## Canis lupus F2Z4N1 Uncharacterized protein

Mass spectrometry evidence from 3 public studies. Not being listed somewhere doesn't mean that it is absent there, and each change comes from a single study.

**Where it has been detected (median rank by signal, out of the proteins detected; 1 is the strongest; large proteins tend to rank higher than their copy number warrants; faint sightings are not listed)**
  mammary tumor [rank 560 of 2000 (1 study)]

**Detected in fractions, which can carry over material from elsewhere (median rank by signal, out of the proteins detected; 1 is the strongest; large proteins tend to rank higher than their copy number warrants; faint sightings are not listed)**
  duodenum, mucus [rank 220 of 3300 (1 study)]
  jejunum, mucus [rank 240 of 3500 (1 study)]
  distal colon, mucus [rank 330 of 3600 (1 study)]
  ileum, mucus [rank 330 of 3100 (1 study)]
  cecum, mucus [rank 320 of 2700 (1 study)]
  proximal colon, mucus [rank 350 of 3200 (1 study)]

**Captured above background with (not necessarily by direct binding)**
  Pals1-APEX2-EGFP (0 min) vs NES-APEX2 control [streptavidin pull-downs of APEX2 proximity-labelled proteins from MDCK-II cells]: 2.2-fold (n=4)